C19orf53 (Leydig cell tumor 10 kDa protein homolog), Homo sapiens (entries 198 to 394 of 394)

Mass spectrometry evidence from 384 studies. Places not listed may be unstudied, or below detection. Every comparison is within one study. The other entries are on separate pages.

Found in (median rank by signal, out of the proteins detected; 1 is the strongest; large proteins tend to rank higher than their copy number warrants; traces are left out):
blood outgrowth endothelial cells [no. 3700 of 8300 (1 study)]
BT-474 cells [no. 3500 of 7700 (2 studies, 2900 to 4200)]
A549 cells (Homo sapiens with Severe acute respiratory syndrome coronavirus 2) [no. 3100 of 6000 (2 studies, 3000 to 3300)]
Huh7 cells (Homo sapiens with Severe acute respiratory syndrome coronavirus 2) [no. 3100 of 5900 (2 studies, 1500 to 4700)]
head and neck squamous cell carcinoma tumor [no. 3900 of 9200 (1 study)]
MDA-MB-468 cells [no. 3300 of 6700 (3 studies, 2900 to 5200)]
RD cells [no. 3600 of 7700 (2 studies, 2700 to 4500)]
K562 cells [no. 3200 of 6200 (9 studies, middle half 2100 to 3500)]
renal proximal tubular epithelial cells (Homo sapiens with BK polyomavirus) [no. 3500 of 7500 (1 study)]
liver endothelial cells [no. 3800 of 8400 (1 study)]
THP-1 cells [no. 3200 of 6200 (6 studies, 1200 to 4000)]
A549 cells (Homo sapiens with Human adenovirus C serotype 5) [no. 3100 of 5600 (1 study)]
AC16 cells [no. 3300 of 6500 (2 studies, 2100 to 4500)]
keratinocytes [no. 2500 of 3800 (1 study)]
pericytes (Homo sapiens with Human immunodeficiency virus 1 with Severe acute respiratory syndrome coronavirus 2) [no. 3300 of 6500 (1 study)]
renal proximal tubular epithelial cells [no. 3600 of 7500 (1 study)]
metastatic pancreatic ductal adenocarcinoma tumor [no. 3500 of 7000 (1 study)]
mesangial cells [no. 3400 of 6800 (1 study)]
Mast97 cells [no. 3900 of 8700 (1 study)]
N/TERT-1 keratinocytes [no. 3500 of 6900 (1 study)]
Caco-2 cells (Homo sapiens with Severe acute respiratory syndrome coronavirus 2) [no. 2900 of 4900 (2 studies, 2900 to 3000)]
Caco-2 cells [no. 2800 of 4500 (1 study)]
pericytes (Homo sapiens with Severe acute respiratory syndrome coronavirus 2) [no. 3400 of 6500 (1 study)]
skeletal muscle [no. 3000 of 5100 (1 study)]
iPSC-derived myoblasts [no. 3200 of 5700 (1 study)]
MRC-5 cells (Homo sapiens with Simian adenovirus Y25 with Severe acute respiratory syndrome coronavirus 2) [no. 3300 of 5900 (1 study)]
skin tumor [no. 3400 of 6500 (1 study)]
THP-1 macrophages [no. 3200 of 5500 (2 studies, 2900 to 3400)]
ARPE-19 cells [no. 3900 of 8300 (1 study)]
OCI-Ly1 cells [no. 3800 of 7900 (1 study)]
iPSC-derived cardiomyocytes [no. 4000 of 8500 (2 studies, 3800 to 4100)]
MV4-11 cells [no. 3500 of 6700 (3 studies, 1700 to 4300)]
MCF-7 cells [no. 3500 of 6600 (11 studies, middle half 2600 to 4000)]
HPAC cells [no. 3400 of 6100 (1 study)]
monocytes [no. 2700 of 3900 (1 study)]
HFFF-TERT fibroblasts (Homo sapiens with Human betaherpesvirus 5) [no. 3900 of 7800 (1 study)]
BT-20 cells [no. 3900 of 8100 (1 study)]
ovarian tumor [no. 3800 of 7300 (3 studies, 2800 to 4200)]
right atrium [no. 3200 of 5200 (1 study)]
293T cells (Homo sapiens with Severe acute respiratory syndrome coronavirus 2) [no. 3900 of 7600 (1 study)]
SK-BR-3 cells [no. 3300 of 5600 (1 study)]
RCC4 cells [no. 3500 of 6300 (1 study)]
RC-K8 cells [no. 3900 of 7800 (1 study)]
ME-1 cells [no. 3400 of 5800 (1 study)]
U2OS cells [no. 3600 of 6700 (7 studies, 1400 to 5000)]
RS4;11 cells [no. 3400 of 5800 (1 study)]
urothelial cells [no. 3900 of 7500 (1 study)]
T-REx-293 cells [no. 4200 of 8900 (1 study)]
MelJuSo cells [no. 3700 of 6700 (1 study)]
HL-60 cells [no. 3400 of 5700 (1 study)]
Huh7 cells [no. 3900 of 7600 (7 studies, 3100 to 5600)]
N/TERT keratinocytes [no. 3100 of 4700 (1 study)]
colorectal cancer organoids [no. 3600 of 6200 (1 study)]
OE33 cells [no. 3400 of 5500 (1 study)]
HFFF2 cells (Homo sapiens with Human betaherpesvirus 5) [no. 3800 of 6800 (1 study)]
intestinal organoid monolayers [no. 3700 of 6300 (1 study)]
LS180 cells [no. 4900 of 11000 (1 study)]
HMy2.C1R cells [no. 4100 of 7700 (1 study)]
Flp-In 293 cells [no. 4100 of 7700 (1 study)]
293T cells [no. 4100 of 7600 (1 study)]
kidney tubular epithelial cells [no. 4500 of 9200 (1 study)]
NB1 cells [no. 4300 of 8300 (2 studies, 2900 to 5800)]
OV231 cells [no. 4000 of 7200 (1 study)]
urothelial cells (Homo sapiens with BK polyomavirus) [no. 4100 of 7500 (1 study)]
LS1034 cells [no. 4300 of 7900 (1 study)]
A2780 cells [no. 4200 of 7600 (2 studies, 3100 to 5300)]
Huh7 cells (Homo sapiens with SARS coronavirus) [no. 3900 of 6500 (1 study)]
OVCAR-8 cells [no. 4000 of 6600 (1 study)]
colorectal tumor [no. 4900 of 10000 (1 study)]
osteoblasts [no. 4200 of 7100 (1 study)]
iPSC-derived cardiac cells [no. 4200 of 6800 (1 study)]
peripheral blood leukemia cells [no. 3700 of 5500 (1 study)]
A-498 cells [no. 4300 of 7400 (1 study)]
NCI-H929 cells [no. 4700 of 8500 (1 study)]
MOLM-13 cells [no. 4500 of 7600 (2 studies, 2800 to 6200)]
pericytes [no. 4200 of 6500 (1 study)]
Calu-3 cells (Homo sapiens with Severe acute respiratory syndrome coronavirus 2) [no. 4500 of 7400 (1 study)]
cancer-associated fibroblasts [no. 4200 of 6400 (1 study)]
differentiated neural progenitor cells [no. 4100 of 5900 (1 study)]
intestinal organoid monolayers (Homo sapiens with microbial community) [no. 4200 of 6300 (1 study)]
SK-N-BE(2) cells [no. 4100 of 6000 (1 study)]
GAMG cells [no. 4600 of 7400 (1 study)]
AsPC-1 cells [no. 4400 of 6700 (1 study)]
cultured cancer cells [no. 5000 of 8300 (1 study)]
H460 cells [no. 4400 of 6500 (1 study)]
GP2d cells [no. 4300 of 6200 (1 study)]
JJN-3 cells [no. 5000 of 8400 (1 study)]
fibroblasts (Homo sapiens with human cytomegalovirus) [no. 4500 of 6600 (1 study)]
SW1990 cells [no. 4700 of 7000 (1 study)]
HEK293 Flp-In cells [no. 5200 of 8400 (1 study)]
A549-hACE2 cells (Homo sapiens with Severe acute respiratory syndrome coronavirus 2) [no. 4600 of 6700 (1 study)]
OV81.2 cells [no. 4800 of 7200 (1 study)]
cultured breast cell line [no. 4700 of 6900 (1 study)]
medulloblastoma [no. 5200 of 8200 (1 study)]
U-87 MG cells [no. 5000 of 7400 (1 study)]
medulloblastoma tumor [no. 5300 of 8300 (1 study)]
KYSE-270 cells [no. 5300 of 8300 (1 study)]
VCaP cells [no. 4900 of 7100 (1 study)]
OPM-2 cells [no. 5500 of 8100 (1 study)]
pancreatic tumor [no. 5300 of 7600 (1 study)]
OVCAR-3 cells [no. 5700 of 8700 (2 studies, 5000 to 6400)]

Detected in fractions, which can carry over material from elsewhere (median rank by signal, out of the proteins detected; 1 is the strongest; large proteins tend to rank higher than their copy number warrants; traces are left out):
UM-UC-3 cells, extracellular matrix [no. 98 of 650 (1 study)]
UL3 cells, acid-soluble proteins [no. 74 of 340 (1 study)]
MDA-MB-231 cells, perchloric acid-soluble fraction [no. 130 of 540 (1 study)]
T24 cells, extracellular matrix [no. 220 of 880 (1 study)]
RPE-1 cells, cell-derived extracellular matrix [no. 310 of 1200 (1 study)]
SU-DHL-5 cells, chromatin [no. 720 of 3400 (1 study)]
RPE1 cells, DNA-protein cross-links [no. 620 of 2200 (1 study)]

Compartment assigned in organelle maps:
nucleus [NCI-H1975 cells, NCI-H2009 cells, U2OS cells, SGBS preadipocytes, THP-1 cells, iNeurons]
high-density nucleosol, including ribosome [HCC827 cells, MCF7 cells, NCI-H322 cells, U251 cells]

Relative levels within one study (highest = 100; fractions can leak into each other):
OCI-AML5 cells 100, KG-1a cells 90, MV4-11 cells 88, U-937 cells 83, down to ME-1 cells 24
G-361 cells 100, RPMI-7951 cells 72, SH-4 cells 68, A375 cells 68, down to SK-MEL-1 cells 36
SK-MEL-147 cells 100, NCI-H2030 cells 84, LPS141 cells 69, SK-MEL-2 cells 61, down to MCF7 cells 30
Panc 10.05 cells 100, PANC-1 cells 44, HPAC cells 30, MIA PaCa-2 cells 30, down to SW1990 cells 13

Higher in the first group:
human A375 melanoma cells | gemcitabine plus JNK-IN-8 vs gemcitabine alone | 1.8-fold (n=3)
human A549 cells | NS1 G184R vs NS1 G184 virus (F103/M106 background) | 1.6-fold (n=6)
human acute myeloid leukaemia cells | TGS1 knockdown vs control shRNA | 1.8-fold (n=3)
human BT-549 breast cancer cells vs human MCF-10A breast epithelial cells | BT-549 triple-negative breast cancer cells vs non-tumorigenic MCF-10A cells | 14-fold (n=9)
human HCT116 cells | indisulam (24 h) vs DMSO | 1.7-fold (n=6)
human induced pluripotent stem cells 201B7 vs human dermal fibroblasts HDF1388 in culture | iPSC 201B7 vs parental dermal fibroblasts | 1.9-fold (n=3)
laser-microdissected inner epidermis (excluding stratum corneum) of human skin biopsies | lesional psoriasis skin vs healthy control skin | 2-fold (n=8)
human induced pluripotent stem cells differentiated into keratinocytes in culture | passage 0 vs day 17 of differentiation | 1.6-fold (n=5)
lysosomes isolated by Lyso-IP from human K562 CRISPRi cells (total lysosomal extract) | MYLIP knockdown vs non-targeting control | 1.6-fold (n=3)
human MDA-MB-231 breast cancer cells vs human MCF-10A breast epithelial cells | MDA-MB-231 triple-negative breast cancer cells vs non-tumorigenic MCF-10A cells | 9.9-fold (n=9)
human RKO colon carcinoma cells | vemurafenib-resistant vs vemurafenib-sensitive parental cells | 1.5-fold (n=7)
human UM-Chor1 chordoma cells expressing Cas9 | TBXT-inhibiting DARPin D4 vs control DARPin E3_5, both with non-targeting sgRNA | 2.7-fold (n=3)
human UM-Chor1 chordoma cells expressing Cas9 | TBXT-inhibiting DARPin D4 vs control DARPin E3_5, both with IGFBP3 knockout | 2.1-fold (n=3)

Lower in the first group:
human 1BR3-hTERT immortalized fibroblasts | 6 Gy irradiation (48 h) vs untreated, in PBRM1 knockout cells | 1.5-fold (n=2)
human 22Rv1 prostate cancer cells vs human RWPE-1 benign prostate epithelial cells | 22Rv1 prostate cancer cells vs benign RWPE-1 cells, both in MEM | 2.1-fold (n=3)
differentiated polarized monolayers of human ARPE-19 cells | LPS (24 h) vs untreated | 1.3-fold (n=3)
primary B cells isolated from human peripheral blood and cultured | EBV infection (2 days) vs uninfected | 1.4-fold (n=3)
primary B cells isolated from human peripheral blood and cultured | EBV infection (4 days) vs uninfected | 3.1-fold (n=3)
primary B cells isolated from human peripheral blood and cultured | EBV infection (7 days) vs uninfected | 3.6-fold (n=3)
primary B cells isolated from human peripheral blood and cultured | EBV infection (14 days) vs uninfected | 3.8-fold (n=3)
primary B cells isolated from human peripheral blood and cultured | EBV infection (28 days) vs uninfected | 3.7-fold (n=3)
embryoid bodies differentiated from human HS980 embryonic stem cells vs human HS980 embryonic stem cells | embryoid body differentiation vs undifferentiated stem cells | 1.4-fold (n=3)
human EW-7 Ewing sarcoma cells with doxycycline-inducible EWSR1-FLI1 shRNA | doxycycline-induced EWSR1-FLI1 knockdown vs untreated | 1.6-fold (n=3)
human GSC456 glioblastoma stem cells | YRDC knockdown vs control knockdown, both in high threonine medium | 1.4-fold (n=4)
human HEK293 cells | BI03058451 (1 µM, 24 h) vs DMSO | 1.4-fold (n=3)
human HEK293 cells | cycloheximide (100 µg/ml, 24 h) vs DMSO | 1.5-fold (n=3)
human HEK293 cells | CC-885 (1 µM, 24 h) vs DMSO | 1.4-fold (n=3)
human HEK293T cells | HBO1 overexpression vs empty vector | quantified only in vector control (n=3)
human HFFF-TERT telomerase-immortalised foreskin fibroblasts | MVA infection (8 h) vs mock-infected | 1.6-fold (n=2)
human HFFF-TERT telomerase-immortalised foreskin fibroblasts | MVA infection (12 h) vs mock-infected | 2.1-fold (n=2)
human HFFF-TERT telomerase-immortalised foreskin fibroblasts | MVA infection (18 h) vs mock-infected | 3-fold (n=2)
human HFFF-TERT telomerase-immortalised foreskin fibroblasts | MVA infection with cytosine arabinoside (18 h) vs mock-infected | 1.7-fold (n=2)
human HT-1080 fibrosarcoma cells | miR-940 overexpression vs control pre-miR transfection | 2.4-fold (n=4)
human Huh7 hepatoma cells | SARS-CoV infection (24 h) vs mock | 1.4-fold (n=3)
human iPSC-derived NGN2-induced glutamatergic neurons | differentiation time point 10 vs time point 1 | 3.6-fold (n=2)
human induced pluripotent stem cells differentiated into keratinocytes in culture | day 17 of differentiation vs day 0 | 1.7-fold (n=5)
human JeKo-1 mantle cell lymphoma cells with CRISPR activation | RNF19B activation vs non-targeting control, both after CTL019 CAR-T cells | 1.8-fold (n=3)
human LNCaP prostate cancer cells vs human RWPE-1 benign prostate epithelial cells | LNCaP prostate cancer cells vs benign RWPE-1 cells, both in MEM | 3.7-fold (n=3)
human MCF10A cells | TGF-β1 (10 days) vs untreated | 1.5-fold (n=2)
human MDA-MB-231 breast cancer cells | palbociclib (7 days) vs DMSO, in serum-containing medium | 2.9-fold (n=2)
human MDA-MB-231 breast cancer cells | palbociclib (7 days) vs DMSO, serum-free medium for the last 24 h | 2.2-fold (n=3)
in vitro polarized macrophages derived from blood monocytes of healthy donors | M1 polarization (LPS + IFN-gamma) vs M2 polarization (IL-4 + IL-13) | 2.6-fold (n=3)
human NB1 neuroblastoma cells | ALKAL2 with lorlatinib vs ALKAL2 alone, 24 h | 1.4-fold (n=2)
human OE33 oesophageal adenocarcinoma cells | radioresistant OE33R vs parental radiosensitive OE33P | 1.5-fold (n=4)
human high-grade serous ovarian cancer cells | BCL2 inhibitor (72 h) vs DMSO | 1.7-fold (n=3)
human high-grade serous ovarian cancer cells | MEK inhibitor (72 h) vs DMSO | 1.7-fold (n=3)
human OVCAR-8 ovarian cancer cells | ATG9A knockout vs sgGAL4 control | 1.7-fold (n=3)
human PaTu-8902 pancreatic cancer cells | 500 nM brequinar (7 days) vs DMSO | 1.3-fold (n=3)
human PaTu-8902 pancreatic cancer cells | 5 uM brequinar (7 days) vs DMSO | 2.2-fold (n=3)
human PC3 prostate cancer cells vs human RWPE-1 benign prostate epithelial cells | PC3 prostate cancer cells vs benign RWPE-1 cells, both in MEM | 2.3-fold (n=3)
primary proximal tubular epithelial cells cultured from human kidney | hypoxia (1% O2, 24 h) vs normoxia (20% O2, 24 h) | 1.4-fold (n=3)
human RPE1 cells arrested in G1 with palbociclib | palbociclib 6 days vs 2 days | 1.6-fold (n=3)
human RPE1 cells arrested in G1 with palbociclib | palbociclib alone (enlarged) vs palbociclib plus Torin1 for 6 days | 1.8-fold (n=3)
human RPE1 cells arrested in G1 with palbociclib | enlarged cells vs contact-inhibited cells, both in palbociclib for 6 days | 1.6-fold (n=3)
human SH-SY5Y neuroblastoma cells | differentiation for 10 days vs undifferentiated, wild type | 1.8-fold (n=3)
human SK-ES-1 Ewing sarcoma cells with doxycycline-inducible EWSR1-FLI1 shRNA | doxycycline-induced EWSR1-FLI1 knockdown vs untreated | 1.6-fold (n=3)
human SKOV3-IP1 ovarian cancer cells | 500 nM decitabine vs untreated | 2-fold (n=3)
human SW620 colorectal adenocarcinoma cells vs human SW480 colorectal adenocarcinoma cells | SW620 vs SW480 cells | 1.3-fold (n=3)
PMA-differentiated human THP-1 macrophages | MVA infection (12 h) vs mock-infected (12 h) | 1.9-fold (n=2)
PMA-differentiated human THP-1 macrophages | MVA infection with cytosine arabinoside (12 h) vs mock-infected (12 h) | 1.7-fold (n=2)
human naive pluripotent stem cells differentiated in 2D culture toward trophectoderm | 2% DMSO vs N2B27 medium without DMSO | 1.5-fold
human U1 promonocytic cells latently infected with HIV-1 | prostratin vs untreated | 1.4-fold (n=3)
human U1 promonocytic cells latently infected with HIV-1 | DON vs untreated | 2-fold (n=3)
human U1 promonocytic cells latently infected with HIV-1 | DON plus prostratin vs untreated | 2.1-fold (n=3)
human U251 glioblastoma cells under continuous temozolomide treatment | temozolomide for 6 days vs untreated | 1.5-fold (n=5)
human U937 promonocytic cells | prostratin vs untreated | 1.5-fold (n=3)
human U937 promonocytic cells | DON plus prostratin vs untreated | 1.5-fold (n=3)
human WI-38 fibroblast cells | aging vs control | 3-fold

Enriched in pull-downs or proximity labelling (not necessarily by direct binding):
streptavidin pull-downs from human cultured cells expressing BirA*-Flag fusions | PHB2-BirA*-Flag pull-down vs BirA*-Flag alone | 31-fold (n=3)
pull-downs with recombinant AMP-Rlig1 from lysates of human HEK293 Rlig1-knockout cells vs pull-downs with beads alone from lysates of human HEK293 Rlig1-knockout cells | AMP-Rlig1 pull-down vs bead control, menadione-treated cells | 3.5-fold (n=3)
anti-GFP pull-downs from human HEK293T cells transfected with GFP constructs | BBS6-GFP pull-down vs GFP alone | quantified only in BBS6 bait (n=4)

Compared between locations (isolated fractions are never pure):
Homo sapiens | blood outgrowth endothelial cells vs umbilical vein endothelial cells, both untreated | 1.6-fold lower (n=3)
Homo sapiens CD4+ T cells | nucleus vs cytosol, resting cells | 6.8-fold higher (n=3)
Homo sapiens cultured cells | nucleus vs cytoplasm in mock-infected cells | 20-fold higher (n=4)
Homo sapiens | foreskin fibroblasts vs H9 embryonic stem cells | 1.5-fold lower (n=3)
Homo sapiens | foreskin fibroblasts vs HS980 embryonic stem cells | 1.6-fold lower (n=3)
Homo sapiens | HLE cells vs PH5CH hepatocytes | 1.8-fold lower (n=3)
Homo sapiens | HT-29 cells vs iPSCs | 1.4-fold higher (n=3)
sorted cells of the IDH1-mutant astrocytoma-derived line LGG275 after growth factor withdrawal | CD44-negative GLAST-negative oligodendrocyte-like cells vs CD44-positive GLAST-positive astrocyte-like cells | 1.5-fold higher (n=3)

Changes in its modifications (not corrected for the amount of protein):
K96 acetylation (Q9UNZ5): human JJN3 multiple myeloma cells | KANSL2 knockout vs wild type | 1.5-fold lower (n=4)
S71 phosphorylation (Q9UNZ5): human BL-2 Burkitt lymphoma cells | 30 min anti-IgM stimulation vs unstimulated, both with DMSO solvent | 1.7-fold higher (n=2)
S99 phosphorylation (Q9UNZ5): human BL-2 Burkitt lymphoma cells | 30 min anti-IgM stimulation vs unstimulated, both with DMSO solvent | 4.1-fold lower (n=2)
T97 phosphorylation (Q9UNZ5): human PANC-1 pancreatic carcinoma cells | vvDD-IL2 vaccinia virus infection vs mock | 1.7-fold lower (n=4)